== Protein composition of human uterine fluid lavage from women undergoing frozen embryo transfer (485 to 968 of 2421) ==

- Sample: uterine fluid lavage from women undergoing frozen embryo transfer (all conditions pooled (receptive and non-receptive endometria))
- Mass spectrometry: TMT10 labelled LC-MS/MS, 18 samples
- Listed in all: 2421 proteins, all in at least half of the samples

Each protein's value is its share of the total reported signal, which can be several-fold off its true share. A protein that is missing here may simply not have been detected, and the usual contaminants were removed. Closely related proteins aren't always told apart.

485. FUBP1 [0.034%]
486. CD109 [0.034%]
487. SUB1 [0.034%]
488. KPNB1 [0.034%]
489. RPS4X [0.034%]
490. AKR1A1 [0.034%]
491. ATP6V1A [0.034%]
492. IGFBP3 [0.034%]
493. YWHAH [0.034%]
494. RPL34 [0.034%]
495. HNRNPC [0.034%]
496. KLK11 [0.034%]
497. HSPA2 [0.034%]
498. PREP [0.034%]
499. ALDH7A1 [0.033%]
500. RPL21 [0.033%]
501. EDF1 [0.033%]
502. MTAP [0.033%]
503. GRN [0.033%]
504. TIMP2 [0.033%]
505. PRKCD [0.033%]
506. HNRNPL [0.033%]
507. DDX3X [0.033%]
508. HSPG2 [0.033%]
509. IGLV1-51 [0.033%]
510. RNASE3 [0.033%]
511. RPS2 [0.033%]
512. GCA [0.033%]
513. SSB [0.033%]
514. CKB [0.032%]
515. SERPINB7 [0.032%]
516. CCT5 [0.032%]
517. IGKV3D-11 [0.032%]
518. HNRNPM [0.032%]
519. APEX1 [0.032%]
520. MVP [0.032%]
521. IMPA1 [0.032%]
522. IL6ST [0.032%]
523. FASN [0.032%]
524. IGHV3-15 [0.032%]
525. ALDOC [0.032%]
526. AK1 [0.032%]
527. TCP1 [0.032%]
528. ERH [0.031%]
529. MYH14 [0.031%]
530. ATP6V1B2 [0.031%]
531. GNAS [0.031%]
532. GOLM1 [0.031%]
533. ACE [0.031%]
534. WARS1 [0.031%]
535. ASAH1 [0.031%]
536. NAPRT [0.031%]
537. SCGB1D2 [0.031%]
538. FSCN1 [0.031%]
539. A0A0U1RRH7 Histone H2A [0.031%]
540. SRI [0.031%]
541. CD177 [0.031%]
542. ASRGL1 [0.03%]
543. S100A13 [0.03%]
544. ENSA [0.03%]
545. HYOU1 [0.03%]
546. EHD1 [0.03%]
547. APEH [0.03%]
548. SOD2 [0.03%]
549. DARS1 [0.03%]
550. GAA [0.03%]
551. ANXA8 [0.03%]
552. SELENBP1 [0.03%]
553. RPS9 [0.03%]
554. IGKV3D-7 [0.03%]
555. PFKL [0.03%]
556. PTPN6 [0.029%]
557. SERPINA6 [0.029%]
558. RPL3 [0.029%]
559. SLC15A2 [0.029%]
560. SARG [0.029%]
561. DPP3 [0.029%]
562. NANS [0.029%]
563. RAB11B [0.029%]
564. RPL23A [0.029%]
565. DNM2 [0.029%]
566. KLK3 [0.029%]
567. PA2G4 [0.029%]
568. IGLV3-9 [0.029%]
569. CRYZ [0.029%]
570. S100A16 [0.029%]
571. SEPTIN7 [0.029%]
572. SBDS [0.029%]
573. THRAP3 [0.028%]
574. HSPE1 [0.028%]
575. STC1 [0.028%]
576. RETN [0.028%]
577. TBCA [0.028%]
578. NCF4 [0.028%]
579. NSFL1C [0.028%]
580. SRSF4 [0.028%]
581. PSMA5 [0.028%]
582. GALNT4 [0.028%]
583. PDLIM5 [0.028%]
584. LMNB1 [0.028%]
585. CRYAB [0.028%]
586. HSPD1 [0.028%]
587. SLC34A2 [0.027%]
588. PSMD1 [0.027%]
589. NUCB1 [0.027%]
590. CCT7 [0.027%]
591. MTHFD1 [0.027%]
592. PPP1CA [0.027%]
593. CEACAM5 [0.027%]
594. CHIT1 [0.027%]
595. ANP32A [0.027%]
596. RPS6 [0.027%]
597. RPL28 [0.027%]
598. S100A2 [0.027%]
599. CYBB [0.027%]
600. EEA1 [0.027%]
601. F11R [0.027%]
602. EIF5A [0.027%]
603. GMFG [0.027%]
604. NUCKS1 [0.027%]
605. A0A2R8Y3M9 Group XIIA secretory phospholipase A2 [0.027%, seen in 9 of 18]
606. IMUP [0.027%]
607. RPL4 [0.027%]
608. SH3BGRL3 [0.027%]
609. CD14 [0.027%]
610. HEXB [0.026%]
611. RPL12 [0.026%]
612. PGLS [0.026%]
613. TJP1 [0.026%]
614. EML2 [0.026%]
615. BST1 [0.026%]
616. GNB1 [0.026%]
617. BAIAP2 [0.026%]
618. CD63 [0.026%]
619. NSF [0.026%]
620. ARG1 [0.026%]
621. YWHAQ [0.026%]
622. RAB1A [0.026%]
623. CYCS [0.026%]
624. CST7 [0.026%]
625. FTL [0.026%]
626. RARRES1 [0.026%]
627. XRCC6 [0.026%]
628. SUMO2 [0.026%]
629. STMN1 [0.026%]
630. HEXA [0.026%]
631. RHOG [0.026%]
632. RPL13 [0.025%]
633. CPB2 [0.025%]
634. RPL7 [0.025%]
635. GGH [0.025%]
636. TUBB [0.025%]
637. RPS13 [0.025%]
638. IGKV4-1 [0.025%]
639. PODXL [0.025%]
640. ARPC5 [0.025%]
641. IGHV6-1 [0.025%]
642. EIF4A1 [0.025%]
643. CD5L [0.025%]
644. RNPEP [0.025%]
645. MAT2A [0.025%]
646. CDC37 [0.025%]
647. HADHA [0.025%]
648. FETUB [0.025%]
649. UBE2L3 [0.025%]
650. STXBP2 [0.025%]
651. MYO1F [0.025%]
652. PTPRJ [0.025%]
653. GDI1 [0.024%]
654. RPL36A [0.024%]
655. PSMB6 [0.024%]
656. BIN2 [0.024%]
657. CAPN2 [0.024%]
658. TUBA4A [0.024%]
659. CPE [0.024%]
660. APRT [0.024%]
661. NCCRP1 [0.024%]
662. PCOLCE [0.024%]
663. UBE2N [0.024%]
664. TPM3 [0.024%]
665. APMAP [0.024%]
666. NCF2 [0.024%]
667. GALNT7 [0.023%]
668. CLIC5 [0.023%]
669. RAB1B [0.023%]
670. IGLV1-47 [0.023%]
671. A0A2R8Y7X9 GLOBIN domain-containing protein [0.023%]
672. RPL35 [0.023%]
673. FKBP1A [0.023%]
674. CHGA [0.023%]
675. IGHV1-69 [0.023%]
676. ARPC3 [0.023%]
677. EWSR1 [0.023%]
678. ALPL [0.023%]
679. GRB2 [0.023%]
680. S100A10 [0.023%]
681. FCGR3A [0.023%]
682. RAB5C [0.023%]
683. CCT6A [0.023%]
684. ARCN1 [0.023%]
685. ALAD [0.023%]
686. PSMB1 [0.023%]
687. IL1R1 [0.022%]
688. TPT1 [0.022%]
689. RPL18A [0.022%]
690. PCNP [0.022%]
691. IGFBP4 [0.022%]
692. ICAM3 [0.022%]
693. VPS29 [0.022%]
694. RPL5 [0.022%]
695. FCN1 [0.022%]
696. DNAJB1 [0.022%]
697. USP5 [0.022%]
698. PSMB4 [0.022%]
699. EPS8L1 [0.022%]
700. ESD [0.022%]
701. ST6GALNAC1 [0.022%]
702. RPL26 [0.022%]
703. TGOLN2 [0.022%]
704. VPS35 [0.022%]
705. SERPINB9 [0.022%]
706. ALOX12 [0.022%]
707. H1-4 [0.022%]
708. PTMA [0.022%]
709. AGRN [0.022%]
710. CTSC [0.022%]
711. PSMD13 [0.021%]
712. ATP5F1B [0.021%]
713. HTRA1 [0.021%]
714. CLIC6 [0.021%]
715. HSD17B4 [0.021%]
716. DCTN2 [0.021%]
717. RPL19 [0.021%]
718. C1S [0.021%]
719. HK1 [0.021%]
720. MUC4 [0.021%]
721. LAP3 [0.021%]
722. RPL24 [0.021%]
723. VCAN [0.021%]
724. PSMD9 [0.021%]
725. CALD1 [0.021%]
726. CRYBG1 [0.021%]
727. RPL37 [0.021%]
728. SH3GL1 [0.021%]
729. FBP1 [0.021%]
730. SERPINB8 [0.021%]
731. MTPN [0.021%]
732. GLRX [0.021%]
733. IGHV3-72 [0.021%]
734. PYGB [0.021%]
735. IST1 [0.021%]
736. FERMT3 [0.021%]
737. KIF5B [0.021%]
738. DLST [0.021%]
739. IGLV3-10 [0.02%]
740. CDV3 [0.02%]
741. AGL [0.02%]
742. BCAP31 [0.02%]
743. NUDT5 [0.02%]
744. LYPLA1 [0.02%]
745. C8B [0.02%]
746. RPS11 [0.02%]
747. ARHGAP1 [0.02%]
748. TXNDC17 [0.02%]
749. TYMP [0.02%]
750. NEDD8-MDP1 [0.02%]
751. GLO1 [0.02%]
752. PSMA4 [0.02%]
753. DPYSL2 [0.02%]
754. XRCC5 [0.02%]
755. OLA1 [0.02%]
756. HNRNPR [0.02%]
757. GALNT6 [0.02%]
758. IDH2 [0.02%]
759. EIF4B [0.02%]
760. H1-2 [0.02%]
761. GUSB [0.02%]
762. B4GALT1 [0.02%]
763. KLK14 [0.02%]
764. DDB1 [0.02%]
765. PPP2CA [0.02%]
766. PGLYRP1 [0.02%]
767. SETSIP [0.02%]
768. RPS16 [0.019%]
769. C1QB [0.019%]
770. BPGM [0.019%]
771. CHMP1A [0.019%]
772. PFKP [0.019%]
773. TFF3 [0.019%]
774. ATP5IF1 [0.019%]
775. PSMD7 [0.019%]
776. SDCBP [0.019%]
777. DMBT1 [0.019%]
778. HNRNPA3 [0.019%]
779. DDAH2 [0.019%]
780. YWHAB [0.019%]
781. LAMP1 [0.019%]
782. DDX39B [0.019%]
783. C6orf132 [0.019%]
784. IGLV7-46 [0.019%]
785. APOBR [0.019%]
786. RAB3D [0.019%]
787. RAB2A [0.019%]
788. NUTF2 [0.019%]
789. PGLYRP2 [0.019%]
790. SPTA1 [0.019%, seen in 9 of 18]
791. NUCB2 [0.019%]
792. ASL [0.018%]
793. SHBG [0.018%]
794. NCF1 [0.018%, seen in 9 of 18]
795. CLIC4 [0.018%]
796. PITPNB [0.018%]
797. DMKN [0.018%]
798. NIT2 [0.018%]
799. IGLV2-8 [0.018%]
800. RCSD1 [0.018%]
801. USO1 [0.018%]
802. HLA-B [0.018%]
803. CLIC3 [0.018%]
804. SIAE [0.018%]
805. PSME2 [0.018%]
806. AP2B1 [0.018%]
807. IGFBP7 [0.018%]
808. MYO1C [0.018%]
809. DCXR [0.018%]
810. AGA [0.018%]
811. PAICS [0.018%]
812. BLVRB [0.018%]
813. STX7 [0.018%]
814. TMPRSS11A [0.018%]
815. TXNDC5 [0.017%]
816. TARS1 [0.017%]
817. GLUD1 [0.017%]
818. PTBP1 [0.017%]
819. MSLN [0.017%]
820. PSMB8 [0.017%]
821. CTBS [0.017%]
822. CNBP [0.017%]
823. ADIRF [0.017%]
824. IGLV2-23 [0.017%]
825. CLEC3B [0.017%]
826. EPS8L2 [0.017%]
827. WASF2 [0.017%]
828. CSRP1 [0.017%]
829. LRRFIP1 [0.017%]
830. PON1 [0.017%]
831. VPS4B [0.017%]
832. H0YHG0 DnaJ homolog subfamily C member 14 [0.017%]
833. EIF4H [0.017%]
834. EEF1D [0.017%]
835. MME [0.017%]
836. RPL10 [0.017%]
837. PROS1 [0.017%]
838. PRKDC [0.017%]
839. HPRT1 [0.017%]
840. APOL1 [0.017%]
841. RPS5 [0.017%]
842. RPL13A [0.017%]
843. UBE2D3 [0.017%]
844. CFHR1 [0.017%]
845. OSTF1 [0.017%]
846. GNPDA1 [0.017%]
847. BZW1 [0.017%]
848. AFDN [0.017%]
849. PTGR1 [0.017%]
850. ERP29 [0.017%]
851. ADK [0.017%]
852. ARL3 [0.017%]
853. IGLV9-49 [0.016%]
854. IQGAP2 [0.016%]
855. ERP44 [0.016%]
856. MT2A [0.016%]
857. TFG [0.016%]
858. COPB2 [0.016%]
859. RPS20 [0.016%]
860. JPT1 [0.016%]
861. HSPA9 [0.016%]
862. PSMB5 [0.016%]
863. IGFBP2 [0.016%]
864. CHMP1B [0.016%]
865. CPA4 [0.016%]
866. PRKACA [0.016%]
867. ALDH1A3 [0.016%]
868. SEPTIN9 [0.016%]
869. RPL10A [0.016%]
870. SRSF1 [0.016%]
871. A0A0G2JRQ6 Ig-like domain-containing protein [0.016%]
872. CORO1B [0.016%]
873. PRKAR1A [0.016%]
874. CTNND1 [0.016%]
875. IGF2R [0.016%]
876. DDX1 [0.016%]
877. HNRNPH1 [0.016%]
878. POTEF [0.016%, seen in 9 of 18]
879. IGKV2D-24 [0.016%]
880. RPS18 [0.016%]
881. DPP7 [0.016%]
882. LY6D [0.016%]
883. PFDN2 [0.016%]
884. PYCARD [0.016%]
885. PRSS27 [0.016%]
886. RPS7 [0.016%]
887. RO60 [0.016%]
888. AKR1C3 [0.016%]
889. ARF5 [0.016%]
890. DLD [0.016%]
891. IGHV3-49 [0.016%]
892. SNRPA [0.016%]
893. HNMT [0.016%]
894. ENDOU [0.016%]
895. DNASE2 [0.015%]
896. GARS1 [0.015%]
897. NDRG1 [0.015%]
898. ZG16B [0.015%]
899. SOD3 [0.015%]
900. NARS1 [0.015%]
901. RAB27A [0.015%]
902. MYO6 [0.015%]
903. PSMC1 [0.015%]
904. PCMT1 [0.015%]
905. GNAI3 [0.015%]
906. CHST6 [0.015%]
907. DYNLL1 [0.015%]
908. RBP1 [0.015%]
909. CTSA [0.015%]
910. SARS [0.015%]
911. DDOST [0.015%]
912. ME1 [0.015%]
913. CNP [0.015%]
914. CFP [0.015%]
915. STRAP [0.015%]
916. SPTBN2 [0.015%]
917. MMP2 [0.015%]
918. ST6GAL1 [0.015%]
919. SORT1 [0.015%]
920. CPPED1 [0.015%]
921. FLOT1 [0.015%]
922. UQCRC2 [0.015%]
923. IGKV3D-15 [0.015%]
924. AK2 [0.015%]
925. ADSS2 [0.015%]
926. TGM4 [0.015%]
927. SEC22B [0.015%]
928. HINT1 [0.015%]
929. AHCYL1 [0.015%]
930. RALB [0.014%]
931. ARPC4 [0.014%, seen in 9 of 18]
932. CBR3 [0.014%]
933. PSMC2 [0.014%]
934. COPB1 [0.014%]
935. CYFIP2 [0.014%]
936. F13A1 [0.014%]
937. HNRNPUL2 [0.014%]
938. SLC44A2 [0.014%]
939. IPO5 [0.014%]
940. ANP32B [0.014%]
941. KRT7 [0.014%]
942. PRDX3 [0.014%]
943. APOC1 [0.014%]
944. ACSL4 [0.014%]
945. PACSIN2 [0.014%]
946. PSMB2 [0.014%]
947. RPL29 [0.014%]
948. PSMC4 [0.014%]
949. SLC4A1 [0.014%, seen in 9 of 18]
950. XPO1 [0.014%]
951. EIF3CL [0.014%]
952. IGKV1D-39 [0.014%]
953. CMPK1 [0.014%]
954. RPL23 [0.014%]
955. LMAN2 [0.014%]
956. GMDS [0.014%]
957. ATIC [0.014%]
958. IGLV4-69 [0.014%]
959. PRMT5 [0.014%, seen in 9 of 18]
960. RCC2 [0.014%]
961. IGHV4OR15-8 [0.014%]
962. DDT [0.014%]
963. GNAQ [0.014%]
964. IGKV1-17 [0.014%]
965. TOLLIP [0.014%]
966. TPP1 [0.014%]
967. KARS1 [0.014%]
968. PLAUR [0.014%]